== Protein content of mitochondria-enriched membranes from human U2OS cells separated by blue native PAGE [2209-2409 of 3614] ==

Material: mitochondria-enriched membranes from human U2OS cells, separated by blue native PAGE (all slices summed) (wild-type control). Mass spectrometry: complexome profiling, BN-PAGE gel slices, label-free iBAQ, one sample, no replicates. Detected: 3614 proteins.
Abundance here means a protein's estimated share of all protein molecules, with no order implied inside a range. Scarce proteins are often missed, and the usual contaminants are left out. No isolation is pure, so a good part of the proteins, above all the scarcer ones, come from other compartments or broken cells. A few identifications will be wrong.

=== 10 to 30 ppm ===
AP2-associated protein kinase 1 (AAK1): known location: cell membrane and membrane; Actin-related protein 10 (ACTR10): known location: cytoplasm and cytoskeleton; Disintegrin and metalloproteinase domain-containing protein 17 (ADAM17): known location: cell membrane; AarF domain-containing protein kinase 1 (ADCK1): known location: mitochondrion; Arf-GAP domain and FG repeat-containing protein 1 (AGFG1): known location: nucleus and cytoplasmic vesicle; AH receptor-interacting protein (AIP): known location: cytoplasm; AMP deaminase 2 (AMPD2); AP-1 complex subunit sigma-2 (AP1S2): known location: Golgi and cytoplasmic vesicle membrane; ADP-ribosylation factor GTPase-activating protein 2 (ARFGAP2): known location: cytoplasm and Golgi; Arfaptin-1 (ARFIP1): known location: Golgi; ADP-ribosylation factor-related protein 1 (ARFRP1): known location: Golgi; Atlastin-1 (ATL1): known location: endoplasmic reticulum and Golgi; Phospholipid-transporting ATPase IF (ATP11B): known location: recycling endosome membrane and early endosome; Aurora kinase A (AURKA): known location: cytoplasm and cytoskeleton; 2-oxoisovalerate dehydrogenase subunit beta, mitochondrial (BCKDHB): known location: mitochondrion; Dehydrogenase/reductase SDR family member 6 (BDH2): known location: cytoplasm; Biogenesis of lysosome-related organelles complex 1 subunit 1 (BLOC1S1): known location: mitochondrion and cytoplasm; UPF0696 protein C11orf68 (C11orf68); Glycoprotein-N-acetylgalactosamine 3-beta-galactosyltransferase 1 (C1GALT1): known location: membrane; Guanine nucleotide exchange factor C9orf72 (C9orf72): known location: cytoplasm and nucleus; Voltage-dependent calcium channel subunit alpha-2/delta-1 (CACNA2D1): known location: membrane and cell membrane; G2/mitotic-specific cyclin-B1 (CCNB1): known location: cytoplasm and nucleus; Cell surface hyaluronidase CEMIP2 (CEMIP2): known location: cell membrane; Clustered mitochondria protein homolog (CLUH); Citramalyl-CoA lyase, mitochondrial (CLYBL): known location: mitochondrion; CCHC-type zinc finger nucleic acid binding protein (CNBP): known location: nucleus and cytoplasm; CCR4-NOT transcription complex subunit 10 (CNOT10): known location: cytoplasm and nucleus; CCR4-NOT transcription complex subunit 11 (CNOT11): known location: cytoplasm and nucleus; CCR4-NOT transcription complex subunit 2 (CNOT2): known location: cytoplasm and nucleus; Cytochrome c oxidase assembly factor 5 (COA5).
COMM domain-containing protein 2 (COMMD2): known location: cytoplasm; COMM domain-containing protein 4 (COMMD4): known location: cytoplasm and nucleus; Coatomer subunit epsilon (COPE): known location: cytoplasm and Golgi; Coatomer subunit gamma-1 (COPG1): known location: cytoplasm and Golgi; Cytochrome c oxidase assembly protein COX19 (COX19): known location: cytoplasm and cytosol; Dihydropyrimidinase-related protein 1 (CRMP1): known location: cytoplasm and cytoskeleton; Di-N-acetylchitobiase (CTBS): known location: lysosome; Cullin-5 (CUL5): known location: nucleus; Cytoplasmic FMR1-interacting protein 1 (CYFIP1): known location: cytoplasm and perinuclear region; Disabled homolog 2 (DAB2): known location: cytoplasm and cytoplasmic vesicle; mRNA-decapping enzyme 1B (DCP1B): known location: cytoplasm and nucleus; Dynactin subunit 4 (DCTN4): known location: cytoplasm and cytoskeleton; Probable ATP-dependent RNA helicase DDX28 (DDX28): known location: nucleus and mitochondrion; DnaJ homolog subfamily A member 3, mitochondrial (DNAJA3): known location: mitochondrion and cytoplasm; DnaJ homolog subfamily C member 10 (DNAJC10): known location: endoplasmic reticulum; DNA (cytosine-5)-methyltransferase 1 (DNMT1): known location: nucleus; Eukaryotic translation elongation factor 1 epsilon-1 (EEF1E1): known location: cytoplasm and cytosol; Translation initiation factor eIF2B subunit beta (EIF2B2): known location: cytoplasm and cytosol; ER membrane protein complex subunit 1 (EMC1): known location: endoplasmic reticulum; Transcription and mRNA export factor ENY2 (ENY2): known location: nucleus and nucleoplasm; EGF domain-specific O-linked N-acetylglucosamine transferase (EOGT): known location: endoplasmic reticulum; Ephrin type-B receptor 4 (EPHB4): known location: cell membrane; ELKS/Rab6-interacting/CAST family member 1 (ERC1): known location: cytoplasm and cytoskeleton; Exocyst complex component 2 (EXOC2): known location: midbody and midbody ring; Exocyst complex component 6B (EXOC6B); Glycosaminoglycan xylosylkinase (FAM20B): known location: Golgi; Protein FAM234A (FAM234A): known location: membrane; FAST kinase domain-containing protein 1, mitochondrial (FASTKD1): known location: mitochondrion; Formin-like protein 1 (FMNL1): known location: cytoplasm and cell membrane; Growth arrest-specific protein 6 (GAS6): known location: secreted.
PDZ domain-containing protein GIPC1 (GIPC1): known location: cytoplasm and membrane; Glutaredoxin-1 (GLRX): known location: cytoplasm; Glycerol-3-phosphate acyltransferase 1, mitochondrial (GPAM): known location: mitochondrion; Glycerol-3-phosphate acyltransferase 3 (GPAT3): known location: endoplasmic reticulum; Glypican-1 (GPC1): known location: cell membrane and endosome; Protein GPR107 (GPR107): known location: cell membrane and Golgi; Alanine aminotransferase 2 (GPT2); Glycogen synthase kinase-3 alpha (GSK3A); 5-taurinomethyluridine-[tRNA] synthase subunit GTPB3, mitochondrial (GTPBP3): known location: mitochondrion and cytoplasm; Hepatoma-derived growth factor (HDGF): known location: nucleus and cytoplasm; Vigilin (HDLBP): known location: cytoplasm and nucleus; High mobility group protein B3 (HMGB3): known location: nucleus and chromosome; Heterogeneous nuclear ribonucleoprotein U-like protein 1 (HNRNPUL1): known location: nucleus; Intraflagellar transport protein 25 homolog (IFT25): known location: cell projection and cilium; Insulin-like growth factor 1 receptor (IGF1R): known location: cell membrane; Immunoglobulin superfamily member 3 (IGSF3): known location: membrane; Iron-sulfur cluster assembly 2 homolog, mitochondrial (ISCA2): known location: mitochondrion; Ubiquitin-like protein ISG15 (ISG15): known location: cytoplasm and secreted; Junctional adhesion molecule C (JAM3): known location: cell membrane and cell junction; Intermediate conductance calcium-activated potassium channel protein 4 (KCNN4): known location: cell membrane and cell projection; 3-ketodihydrosphingosine reductase (KDSR): known location: endoplasmic reticulum; Kinesin light chain 1 (KLC1): known location: cell projection and growth cone; Linker for activation of T-cells family member 2 (LAT2): known location: cell membrane; Low-density lipoprotein receptor (LDLR): known location: cell membrane and membrane; Galectin-8 (LGALS8): known location: cytoplasmic vesicle and cytoplasm; Lipolysis-stimulated lipoprotein receptor (LSR): known location: cell membrane and cell junction; Leucine zipper protein 1 (LUZP1): known location: cytoplasm and cytoskeleton; Tyrosine-protein kinase Lyn (LYN): known location: cell membrane and nucleus; Beta-mannosidase (MANBA): known location: lysosome; MARCKS-related protein (MARCKSL1): known location: cytoplasm and cytoskeleton.
Methionine--tRNA ligase, cytoplasmic (MARS1): known location: cytoplasm and cytosol; Methionine adenosyltransferase 2 subunit beta (MAT2B); Ribosome assembly protein METTL17, mitochondrial (METTL17): known location: mitochondrion; MHC class I polypeptide-related sequence A (MICA): known location: cell membrane and cytoplasm; Matrix metalloproteinase-14 (MMP14): known location: cell membrane and melanosome; Helicase MOV-10 (MOV10): known location: cytoplasm and p-body; MAGUK p55 subfamily member 2 (MPP2): known location: cytoplasm and cytoskeleton; MAGUK p55 subfamily member 7 (MPP7): known location: membrane and lateral cell membrane; Protein LYRIC (MTDH): known location: endoplasmic reticulum and nucleus; 5-taurinomethyluridine-[tRNA] synthase subunit MTO1, mitochondrial (MTO1): known location: mitochondrion; N-acetyl-D-glucosamine kinase (NAGK); Condensin complex subunit 3 (NCAPG): known location: nucleus and cytoplasm; NADH dehydrogenase (ubiquinone) complex I, assembly factor 6 (NDUFAF6): known location: mitochondrion and cytoplasm; NADH dehydrogenase [ubiquinone] 1 beta subcomplex subunit 7 (NDUFB7): known location: mitochondrion; Omega-amidase NIT2 (NIT2): known location: cytoplasm; RNA-binding protein NOB1 (NOB1): known location: nucleus; Nucleolar protein 11 (NOL11): known location: nucleus and nucleolus; Nardilysin (NRDC): known location: mitochondrion and cell projection; NSFL1 cofactor p47 (NSFL1C): known location: nucleus and Golgi; RNA cytosine C(5)-methyltransferase NSUN2 (NSUN2): known location: nucleus and nucleolus; Nuclear pore complex protein Nup155 (NUP155): known location: nucleus and nuclear pore complex; Oxysterol-binding protein-related protein 9 (OSBPL9): known location: late endosome membrane and Golgi; Palladin (PALLD): known location: cytoplasm and cytoskeleton; Protein PALS1 (PALS1): known location: Golgi and cell membrane; Bifunctional 3'-phosphoadenosine 5'-phosphosulfate synthase 1 (PAPSS1); Gamma-parvin (PARVG): known location: cell junction and focal adhesion; Platelet-derived growth factor receptor beta (PDGFRB): known location: cell membrane and cytoplasmic vesicle; PDZ and LIM domain protein 5 (PDLIM5): known location: postsynaptic density and presynapse; All trans-polyprenyl-diphosphate synthase PDSS2 (PDSS2): known location: mitochondrion; Piezo-type mechanosensitive ion channel component 1 (PIEZO1): known location: endoplasmic reticulum and cell membrane.
Putative PIP5K1A and PSMD4-like protein (PIPSL): known location: cytoplasm; Pleckstrin homology domain-containing family F member 1 (PLEKHF1): known location: nucleus and cytoplasm; Pogo transposable element with ZNF domain (POGZ): known location: nucleus and chromosome; Protein phosphatase methylesterase 1 (PPME1); Serine/threonine-protein phosphatase 2A 55 kDa regulatory subunit B alpha isoform (PPP2R2A/PPP2R2D); DNA primase small subunit (PRIM1); Protein kinase C delta type (PRKCD): known location: cytoplasm and perinuclear region; Interferon-inducible double-stranded RNA-dependent protein kinase activator A (PRKRA): known location: cytoplasm and perinuclear region; 26S proteasome non-ATPase regulatory subunit 9 (PSMD9); Tyrosine-protein phosphatase non-receptor type 11 (PTPN11): known location: cytoplasm and nucleus; Tyrosine-protein phosphatase non-receptor type 23 (PTPN23): known location: nucleus and cytoplasm; Poliovirus receptor (PVR): known location: cell membrane and secreted; Glycogen phosphorylase, brain form (PYGB); Queuine tRNA-ribosyltransferase accessory subunit 2 (QTRT2): known location: cytoplasm and mitochondrion; Rab11 family-interacting protein 5 (RAB11FIP5): known location: cytoplasm and recycling endosome membrane; Ras-related protein Rab-24 (RAB24): known location: cytoplasm and cytosol; Ras-related protein Rab-39B (RAB39B): known location: cell membrane and cytoplasmic vesicle membrane; UV excision repair protein RAD23 homolog B (RAD23B): known location: nucleus and cytoplasm; mRNA export factor RAE1 (RAE1): known location: cytoplasm and nucleus; Histone-binding protein RBBP7 (RBBP7): known location: nucleus; RCC1-like G exchanging factor-like protein (RCC1L): known location: mitochondrion; ATP-dependent DNA helicase Q1 (RECQL): known location: nucleus; GTP-binding protein Rheb (RHEB): known location: endomembrane system and lysosome; Large ribosomal subunit protein uL30 (RPL7): known location: cytoplasm; Regulation of nuclear pre-mRNA domain-containing protein 1B (RPRD1B): known location: nucleus; Small ribosomal subunit protein eS17 (RPS17): known location: cytoplasm and nucleus; Ribosomal protein S6 kinase alpha-1 (RPS6KA1): known location: nucleus and cytoplasm; Ribonucleoside-diphosphate reductase large subunit (RRM1): known location: cytoplasm; Small COPII coat GTPase SAR1B (SAR1B): known location: endoplasmic reticulum and Golgi; SCY1-like protein 2 (SCYL2): known location: cytoplasmic vesicle and clathrin-coated vesicle.
Nucleoporin SEH1 (SEH1L): known location: chromosome and centromere; Serpin B6 (SERPINB6): known location: cytoplasm; SH3 domain-containing kinase-binding protein 1 (SH3KBP1): known location: cytoplasm and cytoskeleton; Nucleotide exchange factor SIL1 (SIL1): known location: endoplasmic reticulum; Excitatory amino acid transporter 1 (SLC1A3): known location: cell membrane; Solute carrier family 23 member 2 (SLC23A2): known location: cell membrane; Solute carrier family 25 member 44 (SLC25A44): known location: mitochondrion; Long-chain fatty acid transport protein 1 (SLC27A1): known location: cell membrane and endomembrane system; Proton-coupled zinc antiporter SLC30A9, mitochondrial (SLC30A9): known location: mitochondrion and nucleus; Sodium/myo-inositol cotransporter (SLC5A3): known location: apical cell membrane and basolateral cell membrane; Sodium- and chloride-dependent glycine transporter 1 (SLC6A9): known location: cell membrane; Sodium/hydrogen exchanger 1 (SLC9A1): known location: cell membrane and basolateral cell membrane; Synaptosomal-associated protein 29 (SNAP29): known location: cytoplasm and Golgi; Sorting nexin-1 (SNX1): known location: endosome membrane and Golgi; Sorting nexin-4 (SNX4): known location: early endosome membrane; Sorting nexin-5 (SNX5): known location: endosome and early endosome; Spermidine synthase (SRM); Serine/arginine-rich splicing factor 9 (SRSF9): known location: nucleus; CMP-N-acetylneuraminate-beta-galactosamide-alpha-2,3-sialyltransferase 1 (ST3GAL1): known location: Golgi and secreted; E3 ubiquitin-protein ligase CHIP (STUB1): known location: cytoplasm and nucleus; Protein SGT1 homolog (SUGT1): known location: cytoplasm and nucleus; Antigen peptide transporter 1 (TAP1): known location: endoplasmic reticulum; Teneurin-3 (TENM3): known location: cell membrane and cell projection; Nucleolysin TIAR (TIAL1): known location: nucleus and cytoplasm; Mitochondrial import inner membrane translocase subunit Tim10 B (TIMM10B): known location: mitochondrion; Tight junction protein 2 (TJP2): known location: cell junction and adherens junction; Transmembrane protein 168 (TMEM168): known location: nucleus; Lamina-associated polypeptide 2, isoform alpha (TMPO): known location: nucleus and chromosome; Tumor necrosis factor receptor superfamily member 10B (TNFRSF10B): known location: membrane; Target of Myb1 membrane trafficking protein (TOM1): known location: cytoplasm and endosome membrane.
TP53-regulated inhibitor of apoptosis 1 (TRIAP1): known location: mitochondrion; Thyroid receptor-interacting protein 6 (TRIP6): known location: cytoplasm and cytoskeleton; Tubulin gamma-2 chain (TUBG2/TUBG1): known location: cytoplasm and cytoskeleton; Thioredoxin domain-containing protein 15 (TXNDC15): known location: cell projection and cilium membrane; Uveal autoantigen with coiled-coil domains and ankyrin repeats (UACA): known location: nucleus and cytoplasm; Ubiquitin-conjugating enzyme E2 T (UBE2T): known location: nucleus; UBX domain-containing protein 6 (UBXN6): known location: cytoplasm and cytosol; UL16-binding protein 2 (ULBP2): known location: cell membrane and endoplasmic reticulum; General vesicular transport factor p115 (USO1): known location: cytoplasm and cytosol; Ubiquitin carboxyl-terminal hydrolase 22 (USP22/USP27X): known location: nucleus and cytoplasm; Prefoldin subunit 3 (VBP1): known location: cytoplasm and nucleus; Vacuolar ATPase assembly protein VMA22 (VMA22): known location: endosome and lysosome; Vacuole membrane protein 1 (VMP1): known location: endoplasmic reticulum and cell membrane; Intermembrane lipid transfer protein VPS13C (VPS13C): known location: mitochondrion and lipid droplet; Vacuolar protein sorting-associated protein 18 homolog (VPS18): known location: late endosome membrane and lysosome; Vacuolar protein sorting-associated protein 33A (VPS33A): known location: cytoplasmic vesicle and late endosome membrane; Vacuolar protein sorting-associated protein 37B (VPS37B): known location: late endosome membrane; Vacuolar protein sorting-associated protein 41 homolog (VPS41): known location: endosome membrane and late endosome membrane; Vacuolar protein sorting-associated protein VTA1 homolog (VTA1): known location: cytoplasm and endosome membrane; Protein wntless homolog (WLS): known location: Golgi and cytoplasmic vesicle membrane; Threonylcarbamoyl-AMP synthase (YRDC): known location: cytoplasm and mitochondrion.